Proteome of human A375 melanoma cells (rows 1–289 of 1157)

A375 is a widely used human melanoma cell line derived from a skin tumour. These unmodified cells were the parental control in a study that used CRISPR/Cas9 to delete the Runt DNA-binding domain of the transcription factor RUNX2. Whole cells were lysed in RIPA buffer, digested with trypsin and quantified by label-free data-independent acquisition (SWATH) mass spectrometry.

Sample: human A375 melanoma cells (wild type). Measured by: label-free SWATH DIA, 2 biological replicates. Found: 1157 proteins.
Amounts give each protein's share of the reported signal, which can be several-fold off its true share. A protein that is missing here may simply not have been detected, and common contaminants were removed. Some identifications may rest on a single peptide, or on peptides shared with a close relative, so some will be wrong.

VIM (Vimentin): 2%; TUBA1B (Tubulin alpha-1B chain): 1.9%; H3C15 (Histone H3.2): 1.7%; H2AC18 (Histone H2A type 2-A): 1.4%; H1-2 (Histone H1.2): 1.4%; H4C1 (Histone H4): 1.3%; ACTG1 (Actin, cytoplasmic 2): 1.3%; ENO1 (Alpha-enolase): 1.2%; PFN1 (Profilin-1): 1.1%; ACTB (Actin, cytoplasmic 1): 1.1%; PPIA (Peptidyl-prolyl cis-trans isomerase A): 1%; HSPA8 (Heat shock cognate 71 kDa protein): 1%; HSPE1 (10 kDa heat shock protein, mitochondrial): 0.89%; HNRNPA2B1 (Heterogeneous nuclear ribonucleoproteins A2/B1): 0.77%; LGALS1 (Galectin-1): 0.76%; NPM1 (Nucleophosmin): 0.72%.
CFL1 (Cofilin-1): 0.71%; RPS27A (Ubiquitin-ribosomal protein eS31 fusion protein): 0.71%; HNRNPK (Heterogeneous nuclear ribonucleoprotein K): 0.68%; GAPDH (Glyceraldehyde-3-phosphate dehydrogenase): 0.67%; PKM (Pyruvate kinase PKM): 0.64%; TPI1 (Triosephosphate isomerase): 0.61%; LMNA (Prelamin-A/C): 0.58%; PRDX1 (Peroxiredoxin-1): 0.5%; TUBB (Tubulin beta chain): 0.49%; YWHAZ (14-3-3 protein zeta/delta): 0.48%; RPS13 (Small ribosomal subunit protein uS15): 0.48%; PRDX6 (Peroxiredoxin-6): 0.46%; HSP90AA1 (Heat shock protein HSP 90-alpha): 0.45%; ATP5F1A (ATP synthase F(1) complex subunit alpha, mitochondrial): 0.43%; RPSA (Small ribosomal subunit protein uS2): 0.43%; MDH2 (Malate dehydrogenase, mitochondrial): 0.42%.
PGK1 (Phosphoglycerate kinase 1): 0.4%; EEF1A1 (Elongation factor 1-alpha 1): 0.4%; ANXA2 (Annexin A2): 0.4%; H1-5 (Histone H1.5): 0.39%; TUBB4B (Tubulin beta-4B chain): 0.38%; ALDOA (Fructose-bisphosphate aldolase A): 0.38%; TXN (Thioredoxin): 0.36%; H2BC11 (Histone H2B type 1-J): 0.36%; HNRNPA1 (Heterogeneous nuclear ribonucleoprotein A1): 0.36%; PARK7 (Parkinson disease protein 7): 0.35%; ANXA1 (Annexin A1): 0.35%; RPL4 (Large ribosomal subunit protein uL4): 0.35%; RPS25 (Small ribosomal subunit protein eS25): 0.35%; H2AC21 (Histone H2A type 2-B): 0.34%; RPS8 (Small ribosomal subunit protein eS8): 0.34%; PRKCSH (Glucosidase 2 subunit beta): 0.34%.
LDHB (L-lactate dehydrogenase B chain): 0.34%; PRDX2 (Peroxiredoxin-2): 0.33%; RPS9 (Small ribosomal subunit protein uS4): 0.33%; EIF5A (Eukaryotic translation initiation factor 5A-1): 0.33%; RPS7 (Small ribosomal subunit protein eS7): 0.32%; RPLP2 (Large ribosomal subunit protein P2): 0.31%; HSP90AB1 (Heat shock protein HSP 90-beta): 0.31%; ATP5F1B (ATP synthase F(1) complex subunit beta, mitochondrial): 0.31%; PPIB (Peptidyl-prolyl cis-trans isomerase B): 0.31%; HNRNPD (Heterogeneous nuclear ribonucleoprotein D0): 0.31%; HSPA5 (Endoplasmic reticulum chaperone BiP): 0.3%; MAGEA4 (Melanoma-associated antigen 4): 0.3%; TUFM (Elongation factor Tu, mitochondrial): 0.3%; TAGLN2 (Transgelin-2): 0.29%; H2BC13 (Histone H2B type 1-L): 0.29%; RPS19 (Small ribosomal subunit protein eS19): 0.29%.
RPS2 (Small ribosomal subunit protein uS5): 0.29%; TKT (Transketolase): 0.29%; PDIA6 (Protein disulfide-isomerase A6): 0.29%; ENO2 (Gamma-enolase): 0.28%; PRDX3 (Thioredoxin-dependent peroxide reductase, mitochondrial): 0.28%; FHOD1 (FH1/FH2 domain-containing protein 1): 0.28%; RPS18 (Small ribosomal subunit protein uS13): 0.27%; CLIC1 (Chloride intracellular channel protein 1): 0.27%; RPLP0 (Large ribosomal subunit protein uL10): 0.27%; S100A11 (Protein S100-A11): 0.27%; YWHAE (14-3-3 protein epsilon): 0.27%; PHB1 (Prohibitin 1): 0.27%; PDIA3 (Protein disulfide-isomerase A3): 0.27%; KBTBD3 (Kelch repeat and BTB domain-containing protein 3): 0.27%; STMN1 (Stathmin): 0.26%; H2BC17 (Histone H2B type 1-O): 0.26%.
RPL18 (Large ribosomal subunit protein eL18): 0.26%; RPL7A (Large ribosomal subunit protein eL8): 0.25%; CALM1 (Calmodulin): 0.25%; HNRNPA0 (Heterogeneous nuclear ribonucleoprotein A0): 0.25%; RAN (GTP-binding nuclear protein Ran): 0.25%; NCL (Nucleolin): 0.25%; HSP90B1 (Endoplasmin): 0.24%; VDAC1 (Non-selective voltage-gated ion channel VDAC1): 0.24%; PRPH (Peripherin): 0.24%; LDHA (L-lactate dehydrogenase A chain): 0.24%; CCT3 (T-complex protein 1 subunit gamma): 0.23%; RBMX (RNA-binding motif protein, X chromosome): 0.23%; RPS6 (Small ribosomal subunit protein eS6): 0.23%; EEF1G (Elongation factor 1-gamma): 0.23%; CALR (Calreticulin): 0.23%; RPL27 (Large ribosomal subunit protein eL27): 0.23%.
RPS4X (Small ribosomal subunit protein eS4, X isoform): 0.22%; PHGDH (D-3-phosphoglycerate dehydrogenase): 0.22%; HNRNPM (Heterogeneous nuclear ribonucleoprotein M): 0.22%; SFPQ (Splicing factor, proline- and glutamine-rich): 0.22%; RPL9 (Large ribosomal subunit protein uL6): 0.22%; YWHAB (14-3-3 protein beta/alpha): 0.22%; VCP (Transitional endoplasmic reticulum ATPase): 0.22%; DDX39A (ATP-dependent RNA helicase DDX39A): 0.22%; RPL8 (Large ribosomal subunit protein uL2): 0.22%; RPL12 (Large ribosomal subunit protein uL11): 0.21%; RPL6 (Large ribosomal subunit protein eL6): 0.21%; PTBP1 (Polypyrimidine tract-binding protein 1): 0.21%; P4HB (Protein disulfide-isomerase): 0.21%; SRSF3 (Serine/arginine-rich splicing factor 3): 0.21%; HSPD1 (60 kDa heat shock protein, mitochondrial): 0.21%; RACK1 (Small ribosomal subunit protein RACK1): 0.21%.
RPL3 (Large ribosomal subunit protein uL3): 0.21%; EEF1D (Elongation factor 1-delta): 0.21%; GTPBP4 (GTP-binding protein 4): 0.21%; UBB (Polyubiquitin-B): 0.21%; RPL19 (Large ribosomal subunit protein eL19): 0.2%; PSME3 (Proteasome activator complex subunit 3): 0.2%; AHNAK (Neuroblast differentiation-associated protein AHNAK): 0.2%; RPL27A (Large ribosomal subunit protein uL15): 0.2%; TRAP1 (Heat shock protein 75 kDa, mitochondrial): 0.2%; HMGA1 (High mobility group protein HMG-I/HMG-Y): 0.2%; RPL13 (Large ribosomal subunit protein eL13): 0.2%; MT-CO2 (Cytochrome c oxidase subunit 2): 0.2%; XRCC6 (X-ray repair cross-complementing protein 6): 0.2%; RPS16 (Small ribosomal subunit protein uS9): 0.2%; RPS3 (Small ribosomal subunit protein uS3): 0.2%; PRDX5 (Peroxiredoxin-5, mitochondrial): 0.2%.
FUS (RNA-binding protein FUS): 0.2%; GSTP1 (Glutathione S-transferase P): 0.2%; CAP1 (Adenylyl cyclase-associated protein 1): 0.2%; PHB2 (Prohibitin-2): 0.2%; ANXA5 (Annexin A5): 0.2%; RPL7 (Large ribosomal subunit protein uL30): 0.19%; RPS12 (Small ribosomal subunit protein eS12): 0.19%; ETFB (Electron transfer flavoprotein subunit beta): 0.19%; HSPA1B (Heat shock 70 kDa protein 1B): 0.19%; FH (Fumarate hydratase, mitochondrial): 0.19%; CANX (Calnexin): 0.19%; SET (Protein SET): 0.19%; ILF2 (Interleukin enhancer-binding factor 2): 0.19%; LRRC59 (Leucine-rich repeat-containing protein 59): 0.19%; RPS3A (Small ribosomal subunit protein eS1): 0.18%; EIF4A1 (Eukaryotic initiation factor 4A-I): 0.18%.
MSN (Moesin): 0.18%; CCT8 (T-complex protein 1 subunit theta): 0.18%; PRDX4 (Peroxiredoxin-4): 0.18%; UBE2N (Ubiquitin-conjugating enzyme E2 N): 0.18%; IMPDH2 (Inosine-5'-monophosphate dehydrogenase 2): 0.18%; HSPA9 (Stress-70 protein, mitochondrial): 0.18%; RSL1D1 (Ribosomal L1 domain-containing protein 1): 0.18%; ACTN4 (Alpha-actinin-4): 0.18%; TTN (Titin): 0.18%; RPL28 (Large ribosomal subunit protein eL28): 0.18%; EEF2 (Elongation factor 2): 0.17%; RPL10A (Large ribosomal subunit protein uL1): 0.17%; HNRNPC (Heterogeneous nuclear ribonucleoproteins C1/C2): 0.17%; C1QBP (Complement component 1 Q subcomponent-binding protein, mitochondrial): 0.17%; RUVBL1 (RuvB-like 1): 0.17%; PYGB (Glycogen phosphorylase, brain form): 0.17%.
CCT4 (T-complex protein 1 subunit delta): 0.17%; UBA1 (Ubiquitin-like modifier-activating enzyme 1): 0.17%; RAB1B (Ras-related protein Rab-1B): 0.17%; NME2 (Nucleoside diphosphate kinase B): 0.16%; RPS10 (Small ribosomal subunit protein eS10): 0.16%; S100A6 (Protein S100-A6): 0.16%; COTL1 (Coactosin-like protein): 0.16%; RPS11 (Small ribosomal subunit protein uS17): 0.16%; DDX21 (Nucleolar RNA helicase 2): 0.16%; ETFA (Electron transfer flavoprotein subunit alpha, mitochondrial): 0.16%; PA2G4 (Proliferation-associated protein 2G4): 0.16%; STIP1 (Stress-induced-phosphoprotein 1): 0.16%; EIF6 (Eukaryotic translation initiation factor 6): 0.16%; PCBP1 (Poly(rC)-binding protein 1): 0.16%; MACROH2A1 (Core histone macro-H2A.1): 0.16%; SLC25A5 (ADP/ATP translocase 2): 0.16%.
RAB7A (Ras-related protein Rab-7a): 0.16%; GSTO1 (Glutathione S-transferase omega-1): 0.16%; DDX3X (ATP-dependent RNA helicase DDX3X): 0.15%; HNRNPDL (Heterogeneous nuclear ribonucleoprotein D-like): 0.15%; CS (Citrate synthase, mitochondrial): 0.15%; PSAP (Prosaposin): 0.15%; HNRNPAB (Heterogeneous nuclear ribonucleoprotein A/B): 0.15%; PAGE5 (P antigen family member 5): 0.15%; RPL15 (Large ribosomal subunit protein eL15): 0.15%; VDAC2 (Non-selective voltage-gated ion channel VDAC2): 0.15%; RPL24 (Large ribosomal subunit protein eL24): 0.15%; RPL34 (Large ribosomal subunit protein eL34): 0.15%; RPL23A (Large ribosomal subunit protein uL23): 0.15%; SLC3A2 (Amino acid transporter heavy chain SLC3A2): 0.15%; RPL14 (Large ribosomal subunit protein eL14): 0.15%; TIMM50 (Mitochondrial import inner membrane translocase subunit TIM50): 0.15%.
GANAB (Neutral alpha-glucosidase AB): 0.15%; TPM3 (Tropomyosin alpha-3 chain): 0.14%; PCBP2 (Poly(rC)-binding protein 2): 0.14%; PGAM1 (Phosphoglycerate mutase 1): 0.14%; SRSF2 (Serine/arginine-rich splicing factor 2): 0.14%; PAICS (Bifunctional phosphoribosylaminoimidazole carboxylase/phosphoribosylaminoimidazole succinocarboxamide synthetase): 0.14%; G6PD (Glucose-6-phosphate 1-dehydrogenase): 0.14%; FAU (Ubiquitin-like FUBI-ribosomal protein eS30 fusion protein): 0.14%; RPL17 (Large ribosomal subunit protein uL22): 0.14%; C2CD5 (C2 domain-containing protein 5): 0.14%; FBL (rRNA 2'-O-methyltransferase fibrillarin): 0.14%; KHSRP (Far upstream element-binding protein 2): 0.14%; RPS26 (Small ribosomal subunit protein eS26): 0.14%; MAGI1 (Membrane-associated guanylate kinase, WW and PDZ domain-containing protein 1): 0.14%; CLTA (Clathrin light chain A): 0.14%; HNRNPH1 (Heterogeneous nuclear ribonucleoprotein H): 0.14%.
DDX5 (Probable ATP-dependent RNA helicase DDX5): 0.13%; PCNA (Proliferating cell nuclear antigen): 0.13%; G3BP1 (Ras GTPase-activating protein-binding protein 1): 0.13%; YWHAQ (14-3-3 protein theta): 0.13%; TGM2 (Protein-glutamine gamma-glutamyltransferase 2): 0.13%; RPS28 (Small ribosomal subunit protein eS28): 0.13%; HNRNPR (Heterogeneous nuclear ribonucleoprotein R): 0.13%; RPN1 (Dolichyl-diphosphooligosaccharide--protein glycosyltransferase subunit 1): 0.13%; RBBP7 (Histone-binding protein RBBP7): 0.13%; EEF1B2 (Elongation factor 1-beta): 0.13%; RPLP1 (Large ribosomal subunit protein P1): 0.13%; ACOT7 (Cytosolic acyl coenzyme A thioester hydrolase): 0.13%; RPS15A (Small ribosomal subunit protein uS8): 0.13%; CCT5 (T-complex protein 1 subunit epsilon): 0.12%; FLNA (Filamin-A): 0.12%; MATR3 (Matrin-3): 0.12%.
GSPT1 (Eukaryotic peptide chain release factor GTP-binding subunit ERF3A): 0.12%; S100A13 (Protein S100-A13): 0.12%; FEN1 (Flap endonuclease 1): 0.12%; SYNCRIP (Heterogeneous nuclear ribonucleoprotein Q): 0.12%; H2AZ2 (Histone H2A.V): 0.12%; HSPB1 (Heat shock protein beta-1): 0.12%; SNRPD2 (Small nuclear ribonucleoprotein Sm D2): 0.12%; HSPA1A (Heat shock 70 kDa protein 1A): 0.12%; SNRPA1 (U2 small nuclear ribonucleoprotein A'): 0.12%; ANP32A (Acidic leucine-rich nuclear phosphoprotein 32 family member A): 0.12%; COX5A (Cytochrome c oxidase subunit 5A, mitochondrial): 0.12%; HNRNPU (Heterogeneous nuclear ribonucleoprotein U): 0.12%; CYCS (Cytochrome c): 0.12%; KPNB1 (Importin subunit beta-1): 0.12%; MIF (Macrophage migration inhibitory factor): 0.12%; ILF3 (Interleukin enhancer-binding factor 3): 0.12%.
MYL6 (Myosin light polypeptide 6): 0.12%; YARS1 (Tyrosine--tRNA ligase, cytoplasmic): 0.12%; SRSF11 (Serine/arginine-rich splicing factor 11): 0.12%; PABPC1 (Polyadenylate-binding protein 1): 0.12%; SLC25A3 (Solute carrier family 25 member 3): 0.11%; SLC1A5 (Neutral amino acid transporter B(0)): 0.11%; AARS1 (Alanine--tRNA ligase, cytoplasmic): 0.11%; EIF3D (Eukaryotic translation initiation factor 3 subunit D): 0.11%; ATP5F1C (ATP synthase F(1) complex subunit gamma, mitochondrial): 0.11%; GDI2 (Rab GDP dissociation inhibitor beta): 0.11%; RPL23 (Large ribosomal subunit protein uL14): 0.11%; SF3B1 (Splicing factor 3B subunit 1): 0.11%; PSME1 (Proteasome activator complex subunit 1): 0.11%; TBCA (Tubulin-specific chaperone A): 0.11%; LIMA1 (LIM domain and actin-binding protein 1): 0.11%; RPS5 (Small ribosomal subunit protein uS7): 0.11%.
KHDRBS1 (KH domain-containing, RNA-binding, signal transduction-associated protein 1): 0.11%; RANBP1 (Ran-specific GTPase-activating protein): 0.11%; CCT2 (T-complex protein 1 subunit beta): 0.11%; ALDH1A3 (Retinaldehyde dehydrogenase 3): 0.11%; PDIA4 (Protein disulfide-isomerase A4): 0.1%; PRPF19 (Pre-mRNA-processing factor 19): 0.1%; ST13 (Hsc70-interacting protein): 0.1%; STOML2 (Stomatin-like protein 2, mitochondrial): 0.1%; PTMA (Prothymosin alpha): 0.1%; MTAP (S-methyl-5'-thioadenosine phosphorylase): 0.1%; YWHAG (14-3-3 protein gamma): 0.1%; SERPINH1 (Serpin H1): 0.1%; NAP1L1 (Nucleosome assembly protein 1-like 1): 0.1%; SLC7A5 (Large neutral amino acids transporter small subunit 1): 0.1%; EZR (Ezrin): 0.1%; RPL26 (Large ribosomal subunit protein uL24): 0.1%.
KMT2C (Histone-lysine N-methyltransferase 2C): 0.1%; FRY (Protein furry homolog): 0.1%; COX5B (Cytochrome c oxidase subunit 5B, mitochondrial): 0.1%; PSMA1 (Proteasome subunit alpha type-1): 0.1%; HSPA4 (Heat shock 70 kDa protein 4): 0.1%; ERP29 (Endoplasmic reticulum resident protein 29): 0.098%; EIF4H (Eukaryotic translation initiation factor 4H): 0.098%; SNRNP70 (U1 small nuclear ribonucleoprotein 70 kDa): 0.098%; RPL11 (Large ribosomal subunit protein uL5): 0.098%; GLRX3 (Glutaredoxin-3): 0.098%; SH3BGRL3 (SH3 domain-binding glutamic acid-rich-like protein 3): 0.097%; RPS14 (Small ribosomal subunit protein uS11): 0.097%; RPL31 (Large ribosomal subunit protein eL31): 0.096%; PLEC (Plectin): 0.096%; MCM3 (DNA replication licensing factor MCM3): 0.095%; FSCN1 (Fascin): 0.095%.
ANPEP (Aminopeptidase N): 0.094%.

Vimentin ranks highest, which fits the mesenchymal-like character of melanoma cells. It sits alongside tubulin, actin, histones and glycolytic enzymes such as alpha-enolase, GAPDH, triosephosphate isomerase and pyruvate kinase. The cancer/testis antigen NY-ESO-1 (CTAG1A) is detected at a low level.